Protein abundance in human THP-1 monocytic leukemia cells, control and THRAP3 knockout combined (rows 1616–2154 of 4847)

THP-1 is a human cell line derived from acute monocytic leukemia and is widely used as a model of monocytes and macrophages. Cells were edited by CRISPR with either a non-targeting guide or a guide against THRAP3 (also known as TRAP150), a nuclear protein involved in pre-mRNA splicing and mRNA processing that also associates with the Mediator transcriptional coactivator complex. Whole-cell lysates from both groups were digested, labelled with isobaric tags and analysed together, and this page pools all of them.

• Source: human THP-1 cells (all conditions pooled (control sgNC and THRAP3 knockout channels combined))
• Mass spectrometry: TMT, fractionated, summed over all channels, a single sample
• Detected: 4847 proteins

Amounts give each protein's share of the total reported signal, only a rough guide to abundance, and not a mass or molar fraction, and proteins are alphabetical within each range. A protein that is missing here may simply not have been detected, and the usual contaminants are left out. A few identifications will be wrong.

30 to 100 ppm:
gene,protein_name
A0A140VJD0,Leucine-rich repeat and WD repeat-containing protein 1
A0A140VJL0,3-hydroxyisobutyryl-CoA hydrolase
A0A140VJL6,Isoamyl acetate-hydrolyzing esterase 1 homolog
A0A140VJL8,Inositol-1-monophosphatase
A0A140VKC8,GDP-L-fucose synthase
A0A384NL53,Carbonyl reductase (NADPH)
A0A3B3ITS5,DNA polymerase alpha subunit B
A0A3B3ITX4,"ATP synthase subunit O, mitochondrial"
A8K0D2,"cDNA FLJ77740, highly similar to Homo sapiens 7-dehydrocholesterol reductase, mRNA"
A8K0J3,"cDNA FLJ76732, highly similar to Homo sapiens TAO kinase 3 (TAOK3), mRNA"
A8K330,"cDNA FLJ77055, highly similar to Homo sapiens WD repeat domain 75 (WDR75), mRNA"
A8K4G7,"cDNA FLJ78528, highly similar to Homo sapiens vacuolar protein sorting 4B (yeast) (VPS4B), mRNA"
A8KA19,Exportin-T
A8KAJ7,Polypeptide N-acetylgalactosaminyltransferase
AAK1,AP2 associated kinase 1
AATF,Apoptosis antagonizing transcription factor
ABCB7,ATP-binding cassette sub-family B member 7 isoform 1
ABCD1,ATP-binding cassette sub-family D member 1
ABCE1,ATP-binding cassette sub-family E member 1
ABHD12,Lysophosphatidylserine lipase ABHD12
ABHD16A,Phosphatidylserine lipase ABHD16A
ABI1,Abl interactor 1
ACAA1,"Acetyl-Coenzyme A acyltransferase 1 (Peroxisomal 3-oxoacyl-Coenzyme A thiolase), isoform CRA_a"
ACAP2,"Arf-GAP with coiled-coil, ANK repeat and PH domain-containing protein"
ACAT2,"Acetyl-CoA acetyltransferase, cytosolic"
ACOT9,"Acyl-coenzyme A thioesterase 9, mitochondrial"
ACOX1,Peroxisomal acyl-coenzyme A oxidase 1
ACSL5,Long-chain-fatty-acid--CoA ligase
ACSS2,Acetyl-coenzyme A synthetase
ADRM1,ADRM1 26S proteasome ubiquitin receptor
ADSL,Adenylosuccinate lyase
AFG2B,ATPase family gene 2 protein homolog B
AGA,N(4)-(beta-N-acetylglucosaminyl)-L-asparaginase
AHCYL1,Adenosylhomocysteinase
AIMP1,Aminoacyl tRNA synthase complex-interacting multifunctional protein 1
AIP,peptidylprolyl isomerase
AK3,"GTP:AMP phosphotransferase AK3, mitochondrial"
AKAP17A,A-kinase anchor protein 17A
AKR7A2,Aflatoxin B1 aldehyde reductase member 2
ALCAM,CD166 antigen
ALDH16A1,Aldehyde dehydrogenase family 16 member A1
ALDH6A1,"Methylmalonate-semialdehyde/malonate-semialdehyde dehydrogenase [acylating], mitochondrial"
ALG5,dolichyl-phosphate beta-glucosyltransferase
AOC1,Diamine oxidase [copper-containing]
AP3D1,AP-3 complex subunit delta-1
AP3M1,AP-3 complex subunit mu-1
APEH,Acylamino-acid-releasing enzyme
APOA1BP,NAD(P)H-hydrate epimerase
APOBEC3B,DNA dC->dU-editing enzyme APOBEC-3B
APOOL,MICOS complex subunit MIC27
APRT,Adenine phosphoribosyltransferase
ARF6,ADP-ribosylation factor 6
ARHGAP30,Rho GTPase-activating protein 30
ARHGEF6,Rho guanine nucleotide exchange factor 6
ARID2,AT-rich interactive domain-containing protein 2
ARID3A,AT-rich interactive domain-containing protein 3A
ARPC3,Actin-related protein 2/3 complex subunit 3
ARSA,"Arylsulfatase A, isoform CRA_a"
ARSB,Arylsulfatase B
ASF1A,Histone chaperone ASF1A
ASH2L,Set1/Ash2 histone methyltransferase complex subunit ASH2
ATAD1,Outer mitochondrial transmembrane helix translocase
ATP5F1B,ATP synthase F1 subunit beta
ATP5ME,"ATP synthase F(0) complex subunit e, mitochondrial"
ATP6V0A1,V-type proton ATPase subunit a
ATP6V0D1,V-type proton ATPase subunit
ATP6V1C1,V-type proton ATPase subunit C 1
ATP6V1H,V-type proton ATPase subunit H
B2R6U8,Cleavage and polyadenylation specificity factor subunit 5
B2R7G4,"cDNA, FLJ93435, highly similar to Homo sapiens general transcription factor IIH, polypeptide 1 (62kD subunit) (GTF2H1), mRNA"
B2R841,Serine/threonine-protein kinase PLK
B2R921,"cDNA, FLJ94171, highly similar to Homo sapiens solute carrier family 25 (mitochondrial carrier"
B2RAN0,DNA helicase
B2RCT6,"cDNA, FLJ96276, highly similar to Homo sapiens G1 to S phase transition 1 (GSPT1), mRNA"
B3KMB8,"cDNA FLJ10654 fis, clone NT2RP2005901, highly similar to FAST kinase domains-containing protein 2"
B3KMS0,Condensin complex subunit 1
B3KNL8,"Alpha-1,3/1,6-mannosyltransferase ALG2"
B3KPJ8,Lethal(3)malignant brain tumor-like protein 2
B3KSG9,Transmembrane 9 superfamily member
B3KU05,Trafficking protein particle complex subunit 11
B4DKX4,Programmed cell death protein 4
B4DM33,"cDNA FLJ52068, highly similar to Microtubule-associated protein RP/EB family member 1"
B4DN80,Peptidyl-prolyl cis-trans isomerase
B4DP95,IkappaB kinase
B4DPD5,Ubiquitin thioesterase
B4DSN3,"cDNA FLJ60345, highly similar to Protein transport protein Sec24C"
B4DV28,"cDNA FLJ54170, highly similar to Cytosolic nonspecific dipeptidase"
B4DVE1,Galectin-3-binding protein
B4DWC4,Chloride intracellular channel protein
B4DY46,"cDNA FLJ53447, highly similar to Syntaxin-binding protein 2"
B4DYY5,"cDNA FLJ55671, highly similar to Ubiquitin-associated protein 2-like"
B4DYZ7,DNA polymerase delta subunit 3
B4E0B8,Ribosome biogenesis protein BRX1 homolog
B4E240,"cDNA FLJ58827, highly similar to UBX domain-containing protein 2"
B4E324,"cDNA FLJ60397, highly similar to Lysosomal protective protein"
B7Z2P6,Peroxisomal biogenesis factor 19
BAG6,Large proline-rich protein BAG6
BAK1,BCL2-antagonist/killer 1 isoform 1
BAX,Apoptosis regulator BAX
BCAS2,Pre-mRNA-splicing factor SPF27
BCL7A,B-cell CLL/lymphoma 7 protein family member A
BLMH,Bleomycin hydrolase
BTAF1,TATA-binding protein-associated factor 172
BUD13,BUD13 homolog
C15orf24,ER membrane protein complex subunit 7
C6orf11,Chromosome 6 open reading frame 11
C9orf19,"Chromosome 9 open reading frame 19, isoform CRA_a"
CABC1,CABC1 protein
CAST,Calpastatin
CBFB,Core-binding factor subunit beta
CCDC112,Coiled-coil domain containing 112
CD109,CD109 antigen
CD2BP2,"CD2 antigen (Cytoplasmic tail) binding protein 2, isoform CRA_a"
CD33,CD33 antigen (Gp67)
CD47,Leukocyte surface antigen CD47
CD70,CD70 antigen
CDK12,Cyclin-dependent kinase 12
CDK5RAP3,CDK5 regulatory subunit-associated protein 3
CDK6,Cyclin-dependent kinase 6
CEP131,Centrosomal protein 131
CHAF1A,Chromatin assembly factor 1 subunit A
CHAF1B,Chromatin assembly factor 1 subunit B
CHD3,Chromodomain-helicase-DNA-binding protein 3
CHRAC1,Chromatin accessibility complex subunit 1
CIP2A,Protein CIP2A
CIT,Citron Rho-interacting kinase
CKS1B,Cyclin-dependent kinases regulatory subunit
CLCN7,Chloride channel protein
CLINT1,Clathrin interactor 1 isoform 1
COIL,Coilin
COPS4,COP9 signalosome complex subunit 4
CPNE2,Copine-2
CSK,Tyrosine-protein kinase
CSNK2A1,Casein kinase 2 alpha 1
CSNK2B,Casein kinase II subunit beta
CSTF2,Cleavage stimulation factor subunit 2
CTBP1,C-terminal binding protein 1
CTNNBL1,Beta-catenin-like protein 1
CUL2,Cullin-2
CUX1,Homeobox protein cut-like 1
CWC15,Spliceosome-associated protein CWC15 homolog
CWC27,CWC27 spliceosome associated cyclophilin
CYB5A,Cytochrome b5
DAP3,Small ribosomal subunit protein mS29
DCAF1,DDB1- and CUL4-associated factor 1
DCAF13,DDB1- and CUL4-associated factor 13
DCAF7,DDB1 and CUL4 associated factor 7
DCTN2,Dynactin subunit 2
DDB2,DNA damage-binding protein 2
DDX20,RNA helicase
DDX41,Probable ATP-dependent RNA helicase DDX41
DEF6,Differentially expressed in FDCP 6 homolog
DHODH,"Dihydroorotate dehydrogenase (quinone), mitochondrial"
DHRS9,Dehydrogenase/reductase SDR family member 9
DHX37,Probable ATP-dependent RNA helicase DHX37
DHX38,Pre-mRNA-splicing factor ATP-dependent RNA helicase PRP16
DIABLO,Direct IAP-binding protein with low pI
DIS3,Exosome complex exonuclease RRP44
DKFZp762M013,Crooked neck-like protein 1
DMAP1,DNA methyltransferase 1-associated protein 1
DNAJC1,DnaJ homolog subfamily C member 1
DNAJC11,DnaJ homolog subfamily C member 11
DNASE2,deoxyribonuclease II
DNM1L,Dynamin-1-like protein
DOCK10,Dedicator of cytokinesis protein 10
DPP3,Dipeptidyl peptidase 3
DRAP1,DR1 associated protein 1
DRG1,Developmentally-regulated GTP-binding protein 1
DTX3L,E3 ubiquitin-protein ligase DTX3L
DUS1L,Dihydrouridine synthase 1 like
DYNC1LI1,Cytoplasmic dynein 1 light intermediate chain 1
DYNC1LI2,Dynein light intermediate chain
E5RI56,S-phase kinase-associated protein 1
E9PSI1,Transmembrane 9 superfamily member
ECHDC1,Ethylmalonyl-CoA decarboxylase
EDEM1,ER degradation-enhancing alpha-mannosidase-like protein 1
EDF1,Endothelial differentiation-related factor 1
EEA1,Early endosome antigen 1
EED,Polycomb protein EED
EIF1AX,"Eukaryotic translation initiation factor 1A, X-chromosomal"
EIF3E,Eukaryotic translation initiation factor 3 subunit E
EIF3F,Eukaryotic translation initiation factor 3 subunit F
EIF3S1,Eukaryotic translation initiation factor 3 subunit J
EIF4E,Eukaryotic translation initiation factor 4E
EIF4G2,Eukaryotic translation initiation factor 4 gamma 2
ELA2,Neutrophil elastase
EP300,Histone acetyltransferase p300
EPS15L1,Epidermal growth factor receptor pathway substrate 15 like 1
ETHE1,Ethylmalonic encephalopathy 1 isoform 2
EXOSC2,Ribosomal RNA-processing protein 4
EXOSC3,Exosome complex component RRP40
EXOSC4,Exosome complex component RRP41
EXOSC9,Exosome complex component RRP45
F11R,Junctional adhesion molecule A
FADS2,Acyl-CoA 6-desaturase
FAF1,FAS-associated factor 1
FAM3C,Protein FAM3C
FAM82C,"Family with sequence similarity 82, member C, isoform CRA_a"
FANCI,Fanconi anemia group I protein
FCER1G,High affinity immunoglobulin epsilon receptor subunit gamma
FCGR1A,High affinity immunoglobulin gamma Fc receptor I
FKBP3,Peptidyl-prolyl cis-trans isomerase FKBP3
FKBP4,Peptidyl-prolyl cis-trans isomerase FKBP4
FKBP9,Peptidyl-prolyl cis-trans isomerase FKBP9
FLII,Protein flightless-1 homolog
FLOT2,Flotillin
FMNL1,Formin-like protein 1
FRG1,Protein FRG1
G3BP,G3BP protein
G3BP2,"Ras-GTPase activating protein SH3 domain-binding protein 2, isoform CRA_b"
GATAD2B,Transcriptional repressor p66-beta
GBA1,Glucosylceramidase
GCDH,"Glutaryl-CoA dehydrogenase, mitochondrial"
GFI1,Zinc finger protein Gfi-1
GK,glycerol kinase
GLS,"Glutaminase kidney isoform, mitochondrial"
GPAA1,Glycosylphosphatidylinositol anchor attachment 1
GPATCH8,G patch domain-containing protein 8
GPX1,Glutathione peroxidase
GPX7,Glutathione peroxidase 7
GRAMD4,GRAM domain-containing protein 4
GRHPR,GRHPR protein
GRIPAP1,GRIP1 associated protein 1
GRPEL1,"GrpE protein homolog 1, mitochondrial"
GTF2B,Transcription initiation factor IIB
GTF3C2,General transcription factor 3C polypeptide 2
GTF3C4,General transcription factor 3C polypeptide 4
GTF3C5,General transcription factor 3C polypeptide 5
GTPBP1,"GTP binding protein 1, isoform CRA_c"
HAT1,Histone acetyltransferase type B catalytic subunit
HBS1L,HBS1-like protein
hCG_1993905,Sulfotransferase
hCG_1998059,IgG receptor FcRn large subunit p51
hCG_27698,RNA helicase
HCTP4,HCTP4
HEL-S-112,Epididymis secretory protein Li 112
HEL-S-21,Glutathione S-transferase omega
HEL-S-95n,Sorbitol dehydrogenase
HELZ2,3'-5' exoribonuclease HELZ2
hfzo1,Mitochondrial transmembrane GTPase Fzo-1
HK2,Hexokinase-2
HLA-E,"HLA class I histocompatibility antigen, alpha chain E"
HOXA13,Homeobox protein Hox-A13
HPRT1,Hypoxanthine phosphoribosyltransferase
HTT,Huntingtin
ICAM1,Intercellular adhesion molecule 1
IFI44,Interferon-induced protein 44
IFIT1,Antiviral innate immune response effector IFIT1
IFIT3,"Interferon-induced protein with tetratricopeptide repeats 3, isoform CRA_a"
IFITM1,"Interferon induced transmembrane protein 1 (9-27), isoform CRA_a"
IFNAR2-IL10RB,Fibronectin type-III domain-containing protein
ILVBL,2-hydroxyacyl-CoA lyase 2
INCENP,Inner centromere protein
INO80C,INO80 complex subunit C
INTS3,Integrator complex subunit 3
INTS7,Integrator complex subunit 7
IST1,IST1 homolog
ISY1,Pre-mRNA-splicing factor ISY1 homolog
ITGAX,Integrin alpha-X
ITPR2,"Inositol 1,4,5-trisphosphate-gated calcium channel ITPR2"
ITPRID2,ITPR interacting domain containing 2
JMJD1C,Lysine-specific demethylase
KAT6A,Histone acetyltransferase
KDM2A,"F-box and leucine-rich repeat protein 11, isoform CRA_a"
KEAP1,Kelch-like ECH-associated protein 1
KIF22,Kinesin-like protein KIF22
KLC1,Kinesin light chain
KPNA1,Importin subunit alpha
KRTHB2,Type II hair keratin 2
LAMP5,Lysosome-associated membrane glycoprotein 5
LARP1,La-related protein 1
LARS2,"Leucine--tRNA ligase, mitochondrial"
LMF2,Lipase maturation factor 2
LRRC47,Leucine-rich repeat-containing protein 47
LRRFIP1,"Leucine rich repeat (In FLII) interacting protein 1, isoform CRA_c"
LSM4,U6 snRNA-associated Sm-like protein LSm4
LSM6,U6 snRNA-associated Sm-like protein LSm6
LY75,Lymphocyte antigen 75
M6PR,M6PR protein
MAD1L1,Mitotic spindle assembly checkpoint protein MAD1
MAGEA4,Melanoma-associated antigen 4
MAK16,Protein MAK16 homolog
MAPK1,Mitogen-activated protein kinase
MARS1,"Methionine--tRNA ligase, cytoplasmic"
MAT2B,Methionine adenosyltransferase 2 subunit beta
MBD1,Methyl-CpG-binding domain protein 1
MBD3,Methyl-CpG binding domain protein 3
MECP2,Methyl-CpG-binding protein 2
MED1,Mediator of RNA polymerase II transcription subunit 1
MEN1,Menin
METTL17,Methyltransferase like 17 isoform 1
MFSD10,Major facilitator superfamily domain-containing protein 10
MGAT1,"Alpha-1,3-mannosyl-glycoprotein 2-beta-N-acetylglucosaminyltransferase"
MGST3,"Glutathione S-transferase 3, mitochondrial"
MIA2,MIA SH3 domain ER export factor 2
MIDEAS,Mitotic deacetylase associated SANT domain protein
MIS18BP1,Mis18-binding protein 1
MMP14,Matrix metalloproteinase-14
MORC2,ATPase MORC2
MPHOSPH8,M-phase phosphoprotein 8
MRPL1,Large ribosomal subunit protein uL1m
MRPL15,Large ribosomal subunit protein uL15m
MRPS18A,Mitochondrial ribosomal protein S18A
MRPS27,Mitochondrial ribosomal protein S27
MRPS31,Small ribosomal subunit protein mS31
MRPS35,Small ribosomal subunit protein mS35
MRPS5,Small ribosomal subunit protein uS5m
MRPS9,Small ribosomal subunit protein uS9m
MTHFD2,methenyltetrahydrofolate cyclohydrolase
MTOR,Serine/threonine-protein kinase mTOR
MYADM,Myeloid associated differentiation marker
MYH14,Myosin-14
NAMPT,Nicotinamide phosphoribosyltransferase
NCAPD3,Condensin-2 complex subunit D3
NCAPG,"Non-SMC condensin I complex, subunit G"
NCBP2,Nuclear cap-binding protein subunit 2
NCBP3,Nuclear cap-binding protein subunit 3
NCEH1,Neutral cholesterol ester hydrolase 1
NCKAP1L,Nck-associated protein 1-like
ND4,NADH-ubiquinone oxidoreductase chain 4
NDUFA12,NADH dehydrogenase [ubiquinone] 1 alpha subcomplex subunit 12
NDUFA4,Cytochrome c oxidase subunit NDUFA4
NDUFAF3,NADH dehydrogenase [ubiquinone] 1 alpha subcomplex assembly factor 3
NDUFB10,NADH dehydrogenase [ubiquinone] 1 beta subcomplex subunit 10
NDUFS6,"NADH dehydrogenase [ubiquinone] iron-sulfur protein 6, mitochondrial"
NDUFV2,"NADH dehydrogenase [ubiquinone] flavoprotein 2, mitochondrial"
NEK9,NIMA related kinase 9
NELFCD,Negative elongation factor complex member C/D
NELFE,Negative elongation factor E
NFIC,Nuclear factor 1
NHP2,H/ACA ribonucleoprotein complex subunit 2
NIPSNAP2,Protein NipSnap homolog 2
NLN,"Neurolysin, mitochondrial"
NMI,N-myc-interactor
NOA1,Nitric oxide-associated protein 1
NOL8,Nucleolar protein 8
NOM1,Nucleolar MIF4G domain-containing protein 1
NOP16,Nucleolar protein 16
NPC1,NPC intracellular cholesterol transporter 1
NRAS,GTPase NRas
NSA2,Ribosome biogenesis protein NSA2 homolog
NSRP1,Nuclear speckle splicing regulatory protein 1
NUDCD2,NudC domain-containing protein 2
NUFIP2,FMR1-interacting protein NUFIP2
NUP35,Nucleoporin NUP35
NUP58,Nucleoporin 58
NUP62,Nuclear pore glycoprotein p62
NUSAP1,Nucleolar and spindle-associated protein 1
OSTF1,Osteoclast-stimulating factor 1
PABPC3,Polyadenylate-binding protein 3
PARN,Poly(A)-specific ribonuclease PARN
PARP9,Protein mono-ADP-ribosyltransferase PARP9
PCNP,PEST proteolytic signal-containing nuclear protein
PCYT1A,Choline-phosphate cytidylyltransferase A
PELP1,"Proline-, glutamic acid- and leucine-rich protein 1"
PEX14,Peroxisomal membrane protein PEX14
PGAM5,"PGAM family member 5, mitochondrial serine/threonine protein phosphatase"
PHF2,Lysine-specific demethylase PHF2
PI4K2A,Phosphatidylinositol 4-kinase type 2-alpha
PIGS,Phosphatidylinositol glycan anchor biosynthesis class S
PIGT,Phosphatidylinositol glycan anchor biosynthesis class T
PIP4K2A,Phosphatidylinositol 5-phosphate 4-kinase type-2 alpha
PITPNB,Phosphatidylinositol transfer protein beta isoform
PLPBP,Pyridoxal phosphate homeostasis protein
PMPCA,Mitochondrial-processing peptidase subunit alpha
POGLUT2,Protein O-glucosyltransferase 2
POLR1C,DNA-directed RNA polymerases I and III subunit RPAC1
POLR1F,DNA-directed RNA polymerase I subunit RPA43
POLR2H,"RNA polymerase II, I and III subunit H"
PPHLN1,Periphilin 1
PPIL1,Peptidyl-prolyl cis-trans isomerase-like 1
PPP1CC,Serine/threonine-protein phosphatase PP1-gamma catalytic subunit
PPP1R8,Nuclear inhibitor of protein phosphatase 1
PPP1R9B,Neurabin-2
PPP3CA,Serine/threonine-protein phosphatase
PPP4R1,Serine/threonine-protein phosphatase 4 regulatory subunit 1
PPP5C,Serine/threonine-protein phosphatase
PPP6R1,Serine/threonine-protein phosphatase 6 regulatory subunit 1
PRDX5,"Peroxiredoxin-5, mitochondrial"
PRKAR1A,cAMP-dependent protein kinase type I-alpha regulatory subunit
PRKCB,Protein kinase C beta type
PRPF38A,Pre-mRNA-splicing factor 38A
PRPF38B,Pre-mRNA-splicing factor 38B
PSMB10,Proteasome subunit beta type-10
PSMB2,Proteasome subunit beta type-2
PSMB3,Proteasome subunit beta
PSMB6,Proteasome subunit beta
PSMC4,"Proteasome (Prosome, macropain) 26S subunit, ATPase, 4, isoform CRA_b"
PSMD6,26S proteasome non-ATPase regulatory subunit 6
PTK2B,Protein-tyrosine kinase 2-beta
PURA,Transcriptional activator protein Pur-alpha
PUS1,Pseudouridine synthase 1
PYCR2,Pyrroline-5-carboxylate reductase
PYM1,Partner of Y14 and mago
Q2TNB3,Cell migration-inducing protein 22
Q56VW8,Serine/threonine-protein phosphatase 2A 55 kDa regulatory subunit B
Q59E97,Galectin
Q59ET7,thioredoxin-disulfide reductase
Q8WZ56,Serine/threonine-protein phosphatase
Q9HC06,Endoplasmic reticulum-Golgi intermediate compartment protein
Q9Y6G0,RNA-binding protein
QNG1,Queuosine 5'-phosphate N-glycosylase/hydrolase
RAB5B,Ras-related protein Rab-5B
RANBP6,Ran-binding protein 6
RANBP9,Ran-binding protein 9
RAP1GDS1,Rap1 GTPase-GDP dissociation stimulator 1
RARS2,arginine--tRNA ligase
RAVER1,"Ribonucleoprotein, PTB binding 1"
RBM15B,Putative RNA-binding protein 15B
RBM45,RNA-binding protein 45
RCN2,Reticulocalbin-2
REXO4,RNA exonuclease 4
RFC3,"Replication factor C (Activator 1) 3, 38kDa, isoform CRA_a"
RFC5,RFC5 protein
RFT1,Protein RFT1 homolog
RFX5,Regulatory factor X5
RNASEH2B,Ribonuclease H2 subunit B
RNASEH2C,Ribonuclease H2 subunit C
RPL37A,Large ribosomal subunit protein eL43
RPLP1,RPLP1 protein
RPS15,40S ribosomal protein S15
RPS26,40S ribosomal protein S26
RPS28,40S ribosomal protein S28
RRP1B,Ribosomal RNA processing protein 1 homolog B
RTF1,RNA polymerase-associated protein RTF1 homolog
SAP130,Histone deacetylase complex subunit SAP130
SARS1,serine--tRNA ligase
SCARB1,SCARB1 protein
SDF4,45 kDa calcium-binding protein
SEC23B,Protein transport protein Sec23B
SEPHS1,"Selenide, water dikinase 1"
SEPTIN2,Septin-2
SERPINB1,Leukocyte elastase inhibitor
SF4,Splicing factor 4
SH3KBP1,SH3 domain containing kinase binding protein 1
SHOC2,SHOC2 leucine rich repeat scaffold protein
SIGLEC1,Sialoadhesin
SIGMAR1,Sigma non-opioid intracellular receptor 1
SLC17A5,"Solute carrier family 17 (Anion/sugar transporter), member 5, isoform CRA_a"
SLC25A20,Mitochondrial carnitine/acylcarnitine carrier protein
SLC25A22,Solute carrier family 25 member 22
SLC27A3,Long-chain fatty acid transport protein 3
SLC29A1,Equilibrative nucleoside transporter 1
SLC35A1,CMP-sialic acid transporter
SLC44A1,Choline transporter-like protein
SLC4A1AP,Kanadaptin
SLC7A5,Large neutral amino acids transporter small subunit 1
SLIRP,"SRA stem-loop-interacting RNA-binding protein, mitochondrial"
SMC1B,Structural maintenance of chromosomes protein 1B
SMC5,Structural maintenance of chromosomes protein 5
SMNDC1,Survival of motor neuron-related-splicing factor 30
SNAP23,"Synaptosomal-associated protein, 23kDa, isoform CRA_b"
SNX6,Sorting nexin-6
SPEN,Msx2-interacting protein
SPTLC1,"Serine palmitoyltransferase, long chain base subunit 1, isoform CRA_a"
SR-A1,"Serine arginine-rich pre-mRNA splicing factor SR-A1, isoform CRA_a"
SRCAP,Helicase SRCAP
SREK1,Splicing regulatory glutamine/lysine-rich protein 1
SRM,Spermidine synthase
SSR3,Translocon-associated protein subunit gamma
STAU2,Double-stranded RNA-binding protein Staufen homolog 2
STK4,Serine/threonine-protein kinase 4
STUB1,E3 ubiquitin-protein ligase CHIP
STX18,Syntaxin-18
SUGT1,Protein SGT1 homolog
SUMF2,Sulfatase modifying factor 2 isoform 2
SUPV3L1,"ATP-dependent RNA helicase SUPV3L1, mitochondrial"
SWAP70,Switch-associated protein 70
TAF1,Transcription initiation factor TFIID subunit
TAF2,Transcription initiation factor TFIID subunit 2
TAF4,Transcription initiation factor TFIID subunit 4
TAF5,Transcription initiation factor TFIID subunit 5
TERF2,Telomeric repeat-binding factor 2
TERF2IP,Telomeric repeat-binding factor 2-interacting protein 1
TEX10,Testis-expressed protein 10
TEX2,Testis expressed 2
TFIP11,Tuftelin-interacting protein 11
TGFBR1,receptor protein serine/threonine kinase
THUMPD1,THUMP domain-containing protein 1
THYN1,Thymocyte nuclear protein 1
TIMM50,Mitochondrial import inner membrane translocase subunit TIM50
TIMMDC1,"Complex I assembly factor TIMMDC1, mitochondrial"
TLE4,Transducin-like enhancer protein 4
TMA7,Translation machinery-associated protein 7
TMED7-TICAM2,Protein TMED7-TICAM2
TMEM126A,Transmembrane protein 126A
TMEM165,Putative divalent cation/proton antiporter TMEM165
TMEM209,Transmembrane protein 209
TMEM214,TMEM214 protein
TMEM30A,Cell cycle control protein 50A
TMF1,TATA element modulatory factor
TOR4A,Torsin-4A
TPD52L2,Tumor protein D54
TRAM1,Translocating chain-associated membrane protein
TRIM24,"Tripartite motif-containing 24, isoform CRA_a"
TRIR,Telomerase RNA component interacting RNase
TRMT10C,tRNA methyltransferase 10 homolog C
TSPYL5,Testis-specific Y-encoded-like protein 5
TTLL12,"Tubulin tyrosine ligase-like family, member 12, isoform CRA_a"
TXNDC11,Thioredoxin domain-containing protein 11
TXNDC12,Thioredoxin domain-containing protein 12
TXNRD1,"Thioredoxin reductase 1, cytoplasmic"
UBE2D3,"Ubiquitin-conjugating enzyme E2D 3 (UBC4/5 homolog, yeast), isoform CRA_a"
UBE2L3,"Ubiquitin-conjugating enzyme E2L 3, isoform CRA_a"
UBE2V2,Ubiquitin-conjugating enzyme E2 variant 2
UBQLN1,Ubiquilin-1
UBXN7,UBX domain-containing protein 7
UMPS,Uridine 5'-monophosphate synthase
UNC13D,Protein unc-13 homolog D
UNC84A,UNC84A protein
UQCRB,Cytochrome b-c1 complex subunit 7
URB2,Unhealthy ribosome biogenesis protein 2 homolog
UTP14A,U3 small nucleolar RNA-associated protein 14 homolog A
VAT1,"Vesicle amine transport protein 1 homolog (T californica), isoform CRA_a"
VAT1L,Synaptic vesicle membrane protein VAT-1 homolog-like
VAV1,Vav guanine nucleotide exchange factor 1
VCPIP1,Deubiquitinating protein VCPIP1
VLDLR,Very low density lipoprotein receptor
VPS29,Vacuolar protein sorting-associated protein 29
VTA1,"Chromosome 6 open reading frame 55, isoform CRA_b"
WASHC5,WASH complex subunit 5
WDHD1,WD repeat and HMG-box DNA-binding protein 1
WDR18,WD repeat-containing protein 18
WDR26,WD repeat domain 26
WDR91,WD repeat-containing protein 91
XRCC1,"X-ray repair complementing defective repair in Chinese hamster cells 1, isoform CRA_b"
XRCC4,"X-ray repair complementing defective repair in Chinese hamster cells 4, isoform CRA_a"
YIPF3,Protein YIPF3
ZC3H15,Zinc finger CCCH domain-containing protein 15
ZC3H4,Zinc finger CCCH-type containing 4
ZCCHC8,Zinc finger CCHC domain-containing protein 8
ZEB2,Zinc finger E-box binding homeobox 2
ZMYM2,Zinc finger MYM-type protein 2
ZNF512,Zinc finger protein 512
ZNF521,Zinc finger protein 521
ZNF687,Zinc finger protein 687
ZNF691,Zinc finger protein 691
ZNF768,Zinc finger protein 768
ZNFX1,NFX1-type zinc finger-containing protein 1